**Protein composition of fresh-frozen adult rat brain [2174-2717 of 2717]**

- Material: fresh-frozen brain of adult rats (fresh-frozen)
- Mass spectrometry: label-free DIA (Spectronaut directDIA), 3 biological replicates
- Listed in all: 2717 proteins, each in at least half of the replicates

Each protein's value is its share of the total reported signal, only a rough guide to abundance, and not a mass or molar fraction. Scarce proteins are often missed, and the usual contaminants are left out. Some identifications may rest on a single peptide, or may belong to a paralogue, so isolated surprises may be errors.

rank,gene,description,amount (ppm)
2174,Cbr1l2,Carbonyl reductase (NADPH),57
2175,Serpinb6a,Serpin B6,57
2176,Tmed4,Transmembrane p24 trafficking protein 4,57
2177,Stx16,Syntaxin 16,57
2178,Wdfy1,WD repeat and FYVE domain-containing protein 1,57
2179,Cul5,Cullin-5,57
2180,Hspbp1,Hsp70-binding protein 1,57
2181,Acsl1,Long-chain-fatty-acid--CoA ligase 1,57
2182,Rsu1,Ras suppressor protein 1,57
2183,Pdcd10,Programmed cell death protein 10,57
2184,Slc25a18,Mitochondrial glutamate carrier 2,57
2185,Iqsec3,IQ motif and SEC7 domain-containing protein 3,57
2186,Clpp,ATP-dependent Clp protease proteolytic subunit,56
2187,Tfrc,Transferrin receptor protein 1,56
2188,Dcxr,L-xylulose reductase,56
2189,Nf1,Neurofibromin,56
2190,Acbd6,Acyl-CoA-binding domain-containing protein 6,56
2191,Sec24c,"SEC24 homolog C, COPII coat complex component",56
2192,Rcc1,Regulator of chromosome condensation 1,56
2193,Plcxd3,"Phosphatidylinositol-specific phospholipase C, X domain containing 3",56
2194,Ppia,,56
2195,Hsd17b11,Estradiol 17-beta-dehydrogenase 11,56
2196,Arl6,ADP-ribosylation factor-like protein 6,56
2197,Ptma,Prothymosin alpha,56
2198,Clip2,CAP-GLY domain containing linker protein 2,55
2199,Fam136a,Protein FAM136A,55
2200,Arfgef2,Brefeldin A-inhibited guanine nucleotide-exchange protein 2,55
2201,Nampt,Nicotinamide phosphoribosyltransferase,55
2202,Ckap4,Cytoskeleton-associated protein 4,55
2203,Tm9sf3,Transmembrane 9 superfamily member,55
2204,Dguok,Deoxyguanosine kinase,55
2205,Txnrd2,"Thioredoxin reductase 2, mitochondrial",55
2206,Rasa1,Ras GTPase-activating protein 1,55
2207,Stard10,StAR-related lipid transfer domain containing 10,55
2208,Brsk2,BR serine/threonine kinase 2,54
2209,Ppp6r3,"Protein phosphatase 6, regulatory subunit 3",54
2210,Ablim1,Actin-binding LIM protein 1,54
2211,Col1a2,Collagen alpha-2(I) chain,54
2212,Dlg3,Disks large homolog 3,54
2213,Pgam5,"Serine/threonine-protein phosphatase PGAM5, mitochondrial",54
2214,Capn5,Calpain-5,54
2215,Rab8a,Ras-related protein Rab-8A,54
2216,Birc6,Dual E2 ubiquitin-conjugating enzyme/E3 ubiquitin-protein ligase BIRC6,54
2217,Coro7,Coronin-7,54
2218,Sptbn4,"Spectrin, beta, non-erythrocytic 4",54
2219,Pacs2,Phosphofurin acidic cluster sorting protein 2,54
2220,Fam107b,Protein FAM107B,53
2221,Akap5,A-kinase anchoring protein 5,53
2222,Slc7a10,Solute carrier family 7 member 10,53
2223,Gca,Grancalcin,53
2224,Mlycd,"Malonyl-CoA decarboxylase, mitochondrial",53
2225,Usp7,Ubiquitin carboxyl-terminal hydrolase 7,53
2226,Cdc34,"Cell division cycle 34, ubiqiutin conjugating enzyme",53
2227,Ufl1,E3 UFM1-protein ligase 1,53
2228,Cryab,Alpha-crystallin B chain,53
2229,Itih5,Inter-alpha-trypsin inhibitor heavy chain 5,53
2230,Faah,Fatty-acid amide hydrolase 1,53
2231,Sorbs2,Sorbin and SH3 domain-containing protein 2,53
2232,Spr,Sepiapterin reductase,53
2233,Ubr4,E3 ubiquitin-protein ligase UBR4,53
2234,Cbr4,3-oxoacyl-[acyl-carrier-protein] reductase,53
2235,Mink1,Misshapen-like kinase 1,53
2236,Ubac1,Ubiquitin-associated domain-containing protein 1,53
2237,Dtna,Dystrobrevin,53
2238,Exoc4,Exocyst complex component 4,53
2239,Pcnp,PEST proteolytic signal-containing nuclear protein,53
2240,Metap2,Methionine aminopeptidase 2,53
2241,Atxn2l,Ataxin 2-like,53
2242,Nudcd2,NudC domain-containing protein 2,53
2243,Lamp2,Lysosome-associated membrane glycoprotein 2,52
2244,Uggt1,UDP-glucose:glycoprotein glucosyltransferase 1,52
2245,Mrps23,Small ribosomal subunit protein mS23,52
2246,Rlbp1,Retinaldehyde-binding protein 1,52
2247,Fmnl2,Formin-like 2,52
2248,Cars1,"Cysteine--tRNA ligase, cytoplasmic",52
2249,Tmem126a,Transmembrane protein 126A,52
2250,Aimp2,Aminoacyl tRNA synthase complex-interacting multifunctional protein 2,52
2251,Chordc1,Cysteine and histidine-rich domain-containing protein 1,52
2252,Stat1,Signal transducer and activator of transcription 1,52
2253,Faim2,Protein lifeguard 2,51
2254,Lims1,LIM and senescent cell antigen-like-containing domain protein,51
2255,Srr,Serine racemase,51
2256,Brox,BRO1 domain-containing protein BROX,51
2257,Ncln,BOS complex subunit NCLN,51
2258,Htra2,HtrA serine peptidase 2,51
2259,Stum,,51
2260,Relch,RAB11-binding protein RELCH,51
2261,Nudt9,"ADP-ribose pyrophosphatase, mitochondrial",51
2262,Pip4k2c,Phosphatidylinositol 5-phosphate 4-kinase type-2 gamma,51
2263,Necab2,N-terminal EF-hand calcium-binding protein 2,51
2264,Srrt,Arsenite-resistance protein 2,51
2265,Zyx,Zyxin,51
2266,Gcn1,Stalled ribosome sensor GCN1,51
2267,Bud31,Protein BUD31 homolog,51
2268,Tbc1d10b,"TBC1 domain family, member 10b",50
2269,Crp,C-reactive protein,50
2270,P20759,Ig gamma-1 chain C region,50
2271,Nova2,NOVA alternative splicing regulator 2,50
2272,Tnpo2,Transportin 2,50
2273,Apoa2,Apolipoprotein A-II,50
2274,Dagla,Diacylglycerol lipase-alpha,50
2275,Eefsec,Selenocysteine-specific elongation factor,50
2276,Adpgk,ADP-dependent glucokinase,50
2277,Scn1b,Sodium channel regulatory subunit beta-1,50
2278,Celf1,CUGBP Elav-like family member 1,49
2279,Pank4,4'-phosphopantetheine phosphatase,49
2280,Kbtbd11,Kelch repeat and BTB domain containing 11,49
2281,Tmed2,Transmembrane emp24 domain-containing protein 2,49
2282,Rps6ka1,Ribosomal protein S6 kinase,49
2283,Ppp6r2,"Protein phosphatase 6, regulatory subunit 2",49
2284,Mtor,Serine/threonine-protein kinase mTOR,49
2285,Ppm1f,Protein phosphatase 1F,49
2286,Rftn2,Raftlin family member 2,49
2287,Pip4k2b,Phosphatidylinositol 5-phosphate 4-kinase type-2 beta,49
2288,Stx7,Syntaxin-7,49
2289,Mecr,"Enoyl-[acyl-carrier-protein] reductase, mitochondrial",49
2290,Dgkb,Diacylglycerol kinase,49
2291,Ppp1r2,Protein phosphatase inhibitor 2,49
2292,Acss1,Acetyl-coenzyme A synthetase,49
2293,Itfg1,T-cell immunomodulatory protein,49
2294,Vgf,Neurosecretory protein VGF,49
2295,Timm10,Mitochondrial import inner membrane translocase subunit Tim10,49
2296,Apoc3,Apolipoprotein C-III,48
2297,Tmed9,Transmembrane emp24 domain-containing protein 9,48
2298,Plaa,Phospholipase A-2-activating protein,48
2299,Srp54,Signal recognition particle subunit SRP54,48
2300,Myh14,Myosin heavy chain 14,48
2301,Tp53i11,Tumor protein p53-inducible protein 11,48
2302,Pcbd1,Pterin-4-alpha-carbinolamine dehydratase,48
2303,Crabp1,Cellular retinoic acid-binding protein 1,48
2304,Tmed7,Transmembrane emp24 domain-containing protein 7,48
2305,Syt7,Synaptotagmin-7,48
2306,Gstm4,Glutathione S-transferase Mu 4,48
2307,Sh3gl3,Endophilin-A3,47
2308,Dip2c,Disco-interacting protein 2 homolog C,47
2309,Cpt1a,"Carnitine O-palmitoyltransferase 1, liver isoform",47
2310,Fam120a,Family with sequence similarity 120 member A,47
2311,Parva,Alpha-parvin,47
2312,Cnbp,CCHC-type zinc finger nucleic acid binding protein,47
2313,Utrn,Utrophin,47
2314,Cluh,Clustered mitochondria protein homolog,47
2315,Aifm3,Apoptosis-inducing factor 3,47
2316,Gng7,Guanine nucleotide-binding protein G(I)/G(S)/G(O) subunit gamma-7,47
2317,Mrps26,Small ribosomal subunit protein mS26,47
2318,Eif1a,Eukaryotic translation initiation factor 1A,47
2319,Mcam,Cell surface glycoprotein MUC18,47
2320,Osbpl8,Oxysterol-binding protein,47
2321,Plxnb2,Plexin-B2,47
2322,Rasal1,RAS protein activator like 1,47
2323,Evi2a,,47
2324,Sf3a1,Splicing factor 3A subunit 1,47
2325,Slc9a1,Sodium/hydrogen exchanger 1,47
2326,Htt,Huntingtin,46
2327,Anxa4,Annexin,46
2328,Hspa1a/Hspa1b,Heat shock 70 kDa protein 1A,46
2329,Abcf3,ATP-binding cassette sub-family F member 3,46
2330,Uba6,Ubiquitin-like modifier-activating enzyme 6,46
2331,Tjp2,Tight junction protein 2,46
2332,Tom1,Target of myb1 membrane trafficking protein,46
2333,Ppih,Peptidyl-prolyl cis-trans isomerase,46
2334,Copg2,Coatomer subunit gamma,46
2335,Cfap36,Cilia- and flagella-associated protein 36,46
2336,Slc25a10,Mitochondrial dicarboxylate carrier,46
2337,Trio,Triple functional domain protein,46
2338,Cd82,CD82 antigen,46
2339,Rab23,Ras-related protein Rab-23,46
2340,Skic3,SKI3 subunit of superkiller complex,46
2341,Ap3b1,AP-3 complex subunit beta,46
2342,Ccs,Copper chaperone for superoxide dismutase,46
2343,Slc15a2,Solute carrier family 15 member 2,46
2344,Ybx1,Y-box-binding protein 1,45
2345,Des,Desmin,45
2346,Snx4,Sorting nexin-4,45
2347,Oplah,5-oxoprolinase,45
2348,Uchl5,Ubiquitin carboxyl-terminal hydrolase,45
2349,Ergic1,Endoplasmic reticulum-Golgi intermediate compartment protein,45
2350,Eea1,Early endosome antigen 1,45
2351,Glb1,Beta-galactosidase,45
2352,Cep170b,Centrosomal protein 170B,45
2353,Ttll12,Tubulin tyrosine ligase like 12,45
2354,Asl,Argininosuccinate lyase,45
2355,Gria3,Glutamate receptor 3,45
2356,Ndufaf4,NADH dehydrogenase [ubiquinone] 1 alpha subcomplex assembly factor 4,45
2357,Cul4b,Cullin-4B,45
2358,Exoc2,Exocyst complex component 2,45
2359,Ccdc22,Coiled-coil domain-containing protein 22,45
2360,Myl9,Myosin light chain 9,45
2361,Cdc5l,Cell division cycle 5-like protein,45
2362,Sdsl,Serine dehydratase-like,45
2363,Msra,Mitochondrial peptide methionine sulfoxide reductase,45
2364,Nubp2,Cytosolic Fe-S cluster assembly factor NUBP2,45
2365,Dmd,Dystrophin,45
2366,Adi1,Acireductone dioxygenase,45
2367,Custos,Protein CUSTOS,44
2368,Fam169a,"Family with sequence similarity 169, member A",44
2369,Usp9y,ubiquitinyl hydrolase 1,44
2370,Wdr54,WD repeat domain 54,44
2371,Grin2b,"Glutamate receptor ionotropic, NMDA 2B",44
2372,Acsl4,Long-chain-fatty-acid--CoA ligase 4,44
2373,Kif3b,Kinesin-like protein,44
2374,Snrpf,Small nuclear ribonucleoprotein F,44
2375,Pclo,Protein piccolo,44
2376,Edc4,Enhancer of mRNA-decapping protein 4,43
2377,Ppp6c,Serine/threonine-protein phosphatase 6 catalytic subunit,43
2378,Pycr3,,43
2379,Tbcd,Tubulin-specific chaperone D,43
2380,Csnk1d,Casein kinase I isoform delta,43
2381,Cyp46a1,"Cytochrome P450, family 46, subfamily a, polypeptide 1",43
2382,Tbce,Tubulin-specific chaperone E,43
2383,Serpinb9,Serpin family B member 9,43
2384,Vps13c,Vacuolar protein sorting 13 homolog C,43
2385,Mrps27,Small ribosomal subunit protein mS27,43
2386,Vcpip1,Deubiquitinating protein VCPIP1,43
2387,Armc8,Armadillo repeat-containing protein 8,43
2388,Plppr4,Phospholipid phosphatase related 4,43
2389,Hdhd3,,43
2390,Apool,,43
2391,Vps50,Syndetin,43
2392,Tmem263,Transmembrane protein 263,42
2393,Ide,Insulin-degrading enzyme,42
2394,Hsd11b1,11-beta-hydroxysteroid dehydrogenase 1,42
2395,Agps,"Alkyldihydroxyacetonephosphate synthase, peroxisomal",42
2396,Mri1,Methylthioribose-1-phosphate isomerase,42
2397,Sec61b,,42
2398,Mff,Mitochondrial fission factor,42
2399,Vac14,Protein VAC14 homolog,42
2400,Clec2l,C-type lectin domain family 2 member L,42
2401,Uqcc1,Ubiquinol-cytochrome c reductase complex assembly factor 1,42
2402,Eif2b3,Translation initiation factor eIF2B subunit gamma,42
2403,Timm22,Mitochondrial import inner membrane translocase subunit Tim22,42
2404,Prpf31,,41
2405,Dusp15,Dual specificity protein phosphatase 15,41
2406,Ube4a,Ubiquitin conjugation factor E4 A,41
2407,Prps2,Ribose-phosphate pyrophosphokinase 2,41
2408,Srrm2,Serine/arginine repetitive matrix 2,41
2409,Nop56,Nucleolar protein 56,41
2410,Tomm20,Mitochondrial import receptor subunit TOM20 homolog,41
2411,Dnal1,Dynein axonemal light chain 1,41
2412,Exog,"Nuclease EXOG, mitochondrial",41
2413,Exoc1,Exocyst complex component 1,41
2414,C19h1orf198,Similar to human chromosome 1 open reading frame 198,41
2415,Prelp,Prolargin,41
2416,Cd44,CD44 antigen,41
2417,Ptk2b,Protein-tyrosine kinase 2-beta,40
2418,Sarm1,NAD(+) hydrolase SARM1,40
2419,Vps13a,Vacuolar protein sorting 13 homolog A,40
2420,Uap1l1,UDP-N-acetylhexosamine pyrophosphorylase-like protein 1,40
2421,Nipsnap3a,Nipsnap homolog 3A (C. elegans),40
2422,Scfd1,Sec1 family domain-containing protein 1,40
2423,Rbm8a,RNA-binding protein 8A,40
2424,Rcn1,Reticulocalbin-1,40
2425,Larp1,"La ribonucleoprotein 1, translational regulator",40
2426,Cps1,"Carbamoyl-phosphate synthase [ammonia], mitochondrial",40
2427,ENSRNOG00000068565,,40
2428,Acsl5,Long-chain-fatty-acid--CoA ligase 5,40
2429,B2m,Beta-2-microglobulin,40
2430,Tkfc,Triokinase/FMN cyclase,40
2431,Hm13,MCTS family member 2,39
2432,Mvp,Major vault protein,39
2433,Abhd4,(Lyso)-N-acylphosphatidylethanolamine lipase,39
2434,Dnaja4,"DnaJ (Hsp40) homolog, subfamily A, member 4",39
2435,Tmed5,Transmembrane emp24 domain-containing protein 5,39
2436,Xpo7,Exportin 7,39
2437,Ctnnbl1,Beta-catenin-like protein 1,39
2438,Pi4k2a,Phosphatidylinositol 4-kinase type 2-alpha,39
2439,Tpd52l1,TPD52 like 1,39
2440,Tgm2,Protein-glutamine gamma-glutamyltransferase 2,38
2441,Cad,Multifunctional protein CAD,38
2442,Gnpda2,Glucosamine-6-phosphate deaminase 2,38
2443,Nt5e,5'-nucleotidase,38
2444,Hid1,HID1 domain containing,38
2445,Nrdc,Nardilysin,38
2446,Slk,STE20-like serine/threonine-protein kinase,38
2447,Washc5,WASH complex subunit 5,38
2448,Ecpas,Ecm29 proteasome adaptor and scaffold,38
2449,Strn4,Striatin 4,38
2450,Ptk2,Focal adhesion kinase 1,38
2451,Memo1,Protein MEMO1,37
2452,Myg1,MYG1 exonuclease,37
2453,Ehd2,EH domain-containing protein 2,37
2454,Ndufs6l1,,37
2455,Ube3a,Ubiquitin-protein ligase E3A,37
2456,Cast,Calpastatin,37
2457,Rnf126,E3 ubiquitin-protein ligase RNF126,37
2458,Dnajc13,DnaJ heat shock protein family (Hsp40) member C13,37
2459,Cdc42ep1,Cdc42 effector protein 1,37
2460,Pkp4,,37
2461,Apba1,Amyloid-beta A4 precursor protein-binding family A member 1,37
2462,Itsn1,Intersectin-1,37
2463,Cars2,cysteine--tRNA ligase,37
2464,Cab39l,Calcium binding protein 39-like,37
2465,Flii,"FLII, actin remodeling protein",37
2466,Dlgap4,DLG associated protein 4,37
2467,Bclaf1,Mitochondrial fission regulator 2,37
2468,Sf1,Splicing factor 1,37
2469,Itm2c,Integral membrane protein 2C,36
2470,Rbm25l1,RNA binding motif protein 25-like 1,36
2471,Clic6,Chloride intracellular channel protein 6,36
2472,Clmn,Calmin,36
2473,Mprip,Myosin phosphatase Rho-interacting protein,36
2474,Chtopl1,Chromatin target of PRMT1-like 1,36
2475,Gnai3,Guanine nucleotide-binding protein G(i) subunit alpha-3,36
2476,Kcnip4,Kv channel-interacting protein 4,36
2477,Chgb,Secretogranin-1,36
2478,Mblac2,Acyl-coenzyme A thioesterase MBLAC2,36
2479,Ppp1r9a,Neurabin-1,36
2480,Bgn,Biglycan,36
2481,Cep170,Centrosomal protein 170,36
2482,Gmppa,Mannose-1-phosphate guanylyltransferase regulatory subunit alpha,36
2483,Mogs,Mannosyl-oligosaccharide glucosidase,36
2484,Hsdl1,Inactive hydroxysteroid dehydrogenase-like protein 1,36
2485,Naa11,N-alpha-acetyltransferase 11,36
2486,Dkc1,H/ACA ribonucleoprotein complex subunit DKC1,36
2487,Thrap3,Thyroid hormone receptor-associated protein 3,36
2488,Lactb2,Endoribonuclease LACTB2,35
2489,Gabrb3,Gamma-aminobutyric acid receptor subunit beta-3,35
2490,Jpt1,Jupiter microtubule associated homolog 1,35
2491,Msi2,RNA-binding protein Musashi homolog 2,35
2492,Retsat,"All-trans-retinol 13,14-reductase",35
2493,Tdrkh,Tudor and KH domain containing,35
2494,Coq7,"NADPH-dependent 3-demethoxyubiquinone 3-hydroxylase, mitochondrial",35
2495,Coq9,"Ubiquinone biosynthesis protein COQ9, mitochondrial",35
2496,Snrnp40,U5 small nuclear ribonucleoprotein 40 kDa protein,35
2497,Pitrm1,"Presequence protease, mitochondrial",35
2498,Asph,Aspartyl/asparaginyl beta-hydroxylase,35
2499,Tsfm,"Elongation factor Ts, mitochondrial",35
2500,Slc44a1,Choline transporter-like protein 1,35
2501,Hsd17b8,(3R)-3-hydroxyacyl-CoA dehydrogenase,35
2502,Copg1,Coatomer subunit gamma-1,35
2503,Amacr,Alpha-methylacyl-CoA racemase,35
2504,Wipi2,WD repeat domain phosphoinositide-interacting protein 2,35
2505,Adgrl1,Adhesion G protein-coupled receptor L1,35
2506,Gatm,"Glycine amidinotransferase, mitochondrial",34
2507,Ptrh2,,34
2508,Naga,Alpha-N-acetylgalactosaminidase,34
2509,Fam98a,Protein FAM98A,34
2510,Acbd3,Golgi resident protein GCP60,34
2511,Ly6h,DNA topoisomerase I mitochondrial,34
2512,Adcy9,Adenylate cyclase type 9,34
2513,Fxr2,FMR1 autosomal homolog 2,34
2514,Sephs1,"Selenide, water dikinase 1",34
2515,Apoh,,34
2516,Dhtkd1,2-oxoadipate dehydrogenase complex component E1,34
2517,Hexa,Beta-hexosaminidase subunit alpha,34
2518,Osbpl9,Oxysterol-binding protein,34
2519,Spryd4,SPRY domain-containing protein 4,34
2520,Gipc1,PDZ domain-containing protein GIPC1,34
2521,Cep76,Centrosomal protein of 76 kDa,34
2522,Gsdme,Gasdermin E,34
2523,Katnal1,Katanin p60 ATPase-containing subunit A-like 1,34
2524,Rmdn1,Regulator of microtubule dynamics protein 1,34
2525,Ctsl,Procathepsin L,34
2526,Emc2,ER membrane protein complex subunit 2,34
2527,Nt5c3b,7-methylguanosine phosphate-specific 5'-nucleotidase,33
2528,Dcun1d1,DCN1-like protein,33
2529,Stxbp3,Syntaxin binding protein 3,33
2530,Vps39,VPS39 subunit of HOPS complex,33
2531,Nucb2,Nucleobindin-2,33
2532,Eif2s3y,"Eukaryotic translation initiation factor 2 subunit 3, Y-linked",33
2533,Sec23ip,SEC23-interacting protein,33
2534,Tbc1d13,TBC1 domain family member 13,33
2535,Tspan7,Tetraspanin,33
2536,Ccar1,Cell division cycle and apoptosis regulator protein 1,33
2537,Mavs,Mitochondrial antiviral-signaling protein,33
2538,Trappc6b,Trafficking protein particle complex subunit 6B,33
2539,Syap1,Synapse-associated protein 1,33
2540,Slc38a2,Sodium-coupled neutral amino acid symporter 2,33
2541,Camkk1,Calcium/calmodulin-dependent protein kinase kinase 1,33
2542,Cald1,Caldesmon 1,33
2543,Mon2,Protein MON2 homolog,33
2544,Gorasp2,Golgi reassembly stacking protein 2,32
2545,Ipo9,Importin 9,32
2546,Anxa1,Annexin A1,32
2547,Ppp2r5a,Serine/threonine-protein phosphatase 2A 56 kDa regulatory subunit,32
2548,Smarcc1,"SWI/SNF related, matrix associated, actin dependent regulator of chromatin, subfamily c, member 1",32
2549,Osbp,Oxysterol-binding protein,32
2550,Glyr1,Cytokine-like nuclear factor N-PAC,32
2551,Commd3,COMM domain-containing protein 3,32
2552,Qng1,Queuosine 5'-phosphate N-glycosylase/hydrolase,32
2553,Dhrs4,Dehydrogenase/reductase SDR family member 4,31
2554,Ppm1g,Protein phosphatase 1G,31
2555,Clns1a,Methylosome subunit pICln,31
2556,Nisch,Nischarin,31
2557,Rpl29,Large ribosomal subunit protein eL29,30
2558,Nt5c2,Cytosolic purine 5'-nucleotidase,30
2559,Itih4,Inter-alpha-trypsin inhibitor heavy chain 4,30
2560,Mtmr2,"Phosphatidylinositol-3,5-bisphosphate 3-phosphatase MTMR2",30
2561,Mrpl14,Large ribosomal subunit protein uL14m,30
2562,Pgk2,Phosphoglycerate kinase,30
2563,Mtmr1,"phosphatidylinositol-3,5-bisphosphate 3-phosphatase",30
2564,Mark2,Serine/threonine-protein kinase MARK2,30
2565,Cops7b,COP9 signalosome subunit 7B,30
2566,Arih1,RBR-type E3 ubiquitin transferase,30
2567,Pdpk1,3-phosphoinositide-dependent protein kinase 1,30
2568,Prex1,"Phosphatidylinositol 3,4,5-trisphosphate-dependent Rac exchanger 1 protein",30
2569,Sars2,"Serine--tRNA ligase, mitochondrial",29
2570,Inf2,Inverted formin-2,29
2571,Flnb,Filamin B,29
2572,Nbas,NBAS subunit of NRZ tethering complex,29
2573,Serpinb1a,Leukocyte elastase inhibitor A,29
2574,Iba57,"Iron-sulfur cluster assembly factor IBA57, mitochondrial",29
2575,Iqgap1,IQ motif containing GTPase activating protein 1,29
2576,Lsm12,LSM12 homolog,29
2577,Acox1,Acyl-coenzyme A oxidase,29
2578,Fyttd1,UAP56-interacting factor,29
2579,Cnot1,CCR4-NOT transcription complex subunit 1,29
2580,Slc12a4,Solute carrier family 12 member 4,29
2581,Pdpr,"Pyruvate dehydrogenase phosphatase regulatory subunit, mitochondrial",29
2582,Usp15,Ubiquitin carboxyl-terminal hydrolase 15,29
2583,Eipr1,EARP and GARP complex-interacting protein 1,29
2584,Nup155,Nuclear pore complex protein Nup155,29
2585,Bag3,,29
2586,Atxn2,Ataxin 2,28
2587,Ctps1,CTP synthase,28
2588,Emd,Emerin,28
2589,Adhfe1,"Hydroxyacid-oxoacid transhydrogenase, mitochondrial",28
2590,Pdxdc1,Pyridoxal-dependent decarboxylase domain-containing protein 1,28
2591,Vamp7,Vesicle-associated membrane protein 7,28
2592,Mtap,S-methyl-5'-thioadenosine phosphorylase,28
2593,Triap1,TP53 regulated inhibitor of apoptosis 1,28
2594,Srpk1,SRSF protein kinase 1,28
2595,Bola1,BolA-like protein 1,28
2596,Zc2hc1a,Zinc finger C2HC domain-containing protein 1A,28
2597,Hmgn3,High mobility group nucleosome-binding domain-containing protein 3,27
2598,Gba1,Glucosylceramidase,27
2599,Mtmr9,,27
2600,Ankrd13a,Ankyrin repeat domain 13a,27
2601,Tor1aip1,Torsin-1A-interacting protein 1,27
2602,Kdsr,3-ketodihydrosphingosine reductase,27
2603,Hbs1l,HBS1-like protein,27
2604,Pam16,Presequence translocase associated motor 16,27
2605,Pelo,Protein pelota homolog,26
2606,Nrxn3,Neurexin-3,26
2607,Pnpt1,polyribonucleotide nucleotidyltransferase,26
2608,Cstf2,Cleavage stimulation factor subunit 2,26
2609,Scpep1,Retinoid-inducible serine carboxypeptidase,26
2610,Ggct,gamma-glutamylcyclotransferase,26
2611,Scfd2,Sec1 family domain containing 2,26
2612,Cd2ap,CD2-associated protein,26
2613,Mrps7,Small ribosomal subunit protein uS7m,26
2614,Bcl2l13,Bcl2-like 13,26
2615,Ntpcr,"Nucleoside-triphosphatase, cancer-related",26
2616,Fsd1l,Fibronectin type III and SPRY domain containing 1-like,25
2617,Ttyh3,Protein tweety homolog,25
2618,Usp8,Ubiquitin carboxyl-terminal hydrolase 8,25
2619,Reps1,RALBP1 associated Eps domain containing 1,25
2620,Dhx30,ATP-dependent RNA helicase DHX30,25
2621,Aarsd1,Alanyl-tRNA editing protein Aarsd1,25
2622,Hmgn5,High mobility group nucleosome-binding domain-containing protein 5,25
2623,Akap7,A-kinase anchor protein 7 isoforms delta and gamma,24
2624,Podxl,Podocalyxin,24
2625,Usp47,Ubiquitin carboxyl-terminal hydrolase 47,24
2626,Tmod1,Tropomodulin-1,24
2627,Psme3,,24
2628,Snrpc,U1 small nuclear ribonucleoprotein C,24
2629,Coq8a,"Atypical kinase COQ8A, mitochondrial",24
2630,Katnb1,Katanin p80 WD40 repeat-containing subunit B1,24
2631,Inpp5k,Inositol polyphosphate-5-phosphatase K,24
2632,Get4,Sad1 and UNC84 domain containing 1,23
2633,Chd4,Chromodomain helicase DNA binding protein 4,23
2634,Gga3,ADP-ribosylation factor-binding protein GGA3,23
2635,Atcay,Caytaxin,23
2636,Srrm1,Serine and arginine repetitive matrix 1,23
2637,Ccdc51,Mitochondrial potassium channel,23
2638,Mms19,MMS19 nucleotide excision repair protein,22
2639,Aspscr1,"ASPSCR1 tether for SLC2A4, UBX domain containing",22
2640,Bckdk,Branched-chain alpha-ketoacid dehydrogenase kinase,22
2641,Abcg3,Guanylate binding protein family member 6,22
2642,Nkiras1,NFKB inhibitor interacting Ras-like 1,22
2643,Pllp,Plasmolipin,22
2644,Commd4,COMM domain containing 4,21
2645,Pnn,Pinin,21
2646,Commd9,COMM domain containing 9,21
2647,Shroom2,Protein Shroom2,20
2648,Hcfc1,Host cell factor 1,20
2649,Oxsm,"3-oxoacyl-[acyl-carrier-protein] synthase, mitochondrial",20
2650,Selenoo,,20
2651,Vps28,Vacuolar protein sorting-associated protein 28 homolog,20
2652,Prrc2c,Proline-rich coiled-coil 2C,20
2653,Ubl4a,Ubiquitin-like protein 4A,20
2654,Abraxas2,"Abraxas 2, BRISC complex subunit",20
2655,Parp1,Poly [ADP-ribose] polymerase 1,20
2656,Luc7l2,RNA-binding protein Luc7-like,19
2657,Itm2b,Integral membrane protein 2B,19
2658,Fam120b,Constitutive coactivator of peroxisome proliferator-activated receptor gamma,19
2659,Tbl2,Transducin beta-like protein 2,19
2660,Shtn1,Shootin-1,19
2661,Cyfip1,Cytoplasmic FMR1-interacting protein,19
2662,Xpo5,Exportin-5,19
2663,Zfr,Zinc finger RNA-binding protein,18
2664,Poldip3,Polymerase delta-interacting protein 3,18
2665,Phyh,"Phytanoyl-CoA dioxygenase, peroxisomal",18
2666,Ddrgk1,DDRGK domain-containing protein 1,18
2667,Coq3,"Ubiquinone biosynthesis O-methyltransferase, mitochondrial",18
2668,Arhgap5,Rho GTPase-activating protein 5,17
2669,Pfkfb2,"6-phosphofructo-2-kinase/fructose-2,6-bisphosphatase 2",17
2670,Myo1c,Unconventional myosin-Ic,17
2671,Herc4,Probable E3 ubiquitin-protein ligase HERC4,17
2672,Syne1,Spectrin repeat containing nuclear envelope protein 1,17
2673,Arfgap3,ADP-ribosylation factor GTPase-activating protein 3,17
2674,Ubxn4,UBX domain-containing protein 4,17
2675,Ttc38,Tetratricopeptide repeat protein 38,17
2676,C9,Complement component C9,17
2677,Smim26,Small integral membrane protein 26,17
2678,Micu1,"Calcium uptake protein 1, mitochondrial",17
2679,Babam2,BRISC and BRCA1-A complex member 2,17
2680,Ube4b,Ubiquitin conjugation factor E4,17
2681,Arhgap21,Rho GTPase activating protein 21,17
2682,Hccs,Holocytochrome c-type synthase,16
2683,Oxsr1,Serine/threonine-protein kinase OSR1,16
2684,Tars2,"Threonine--tRNA ligase, mitochondrial",16
2685,Fyn,Tyrosine-protein kinase Fyn,16
2686,Stat3,Signal transducer and activator of transcription 3,16
2687,Numa1,Nuclear mitotic apparatus protein 1,15
2688,Nxn,Nucleoredoxin,15
2689,Brcc3,Lys-63-specific deubiquitinase BRCC36,15
2690,Efr3b,EFR3 homolog B,15
2691,Slmap,Sarcolemmal membrane-associated protein,14
2692,Lgals9,Galectin-9,14
2693,Myo1b,Unconventional myosin-Ib,14
2694,Sez6l2,Seizure 6-like protein 2,14
2695,Ajm1,Apical junction component 1 homolog,13
2696,Psmg1,Proteasome assembly chaperone 1,13
2697,Mt3,Metallothionein-3,13
2698,Tcea1,Transcription elongation factor A protein 1,13
2699,Marcksl1,MARCKS-related protein,13
2700,Txnrd3,thioredoxin-disulfide reductase (NADPH),13
2701,Supt5h,Transcription elongation factor SPT5,13
2702,Acbd5,Acyl-CoA-binding domain-containing protein 5,12
2703,Lrrfip2,Leucine-rich repeat flightless-interacting protein 2,12
2704,Arfrp1,ADP-ribosylation factor-related protein 1,12
2705,Pin4,Peptidyl-prolyl cis-trans isomerase,11
2706,Reep1,Receptor expression-enhancing protein,10
2707,Ctps2,CTP synthase 2,10
2708,Smpd3,Sphingomyelin phosphodiesterase 3,10
2709,Sf3b5,Splicing factor 3B subunit 5,10
2710,Etl4,Enhancer trap locus 4,9.3
2711,Clcc1,Chloride channel CLIC-like protein 1,9
2712,Tmcc2,Transmembrane and coiled-coil domain family 2,7.6
2713,Csrp2,Cysteine and glycine-rich protein 2,6.9
2714,Lnpep,Leucyl-cystinyl aminopeptidase,5.7
2715,Yipf5,Protein YIPF5,3.4
2716,Rims2,Regulating synaptic membrane exocytosis protein 2,3.3
2717,Smyd5,Protein-lysine N-trimethyltransferase SMYD5,2.6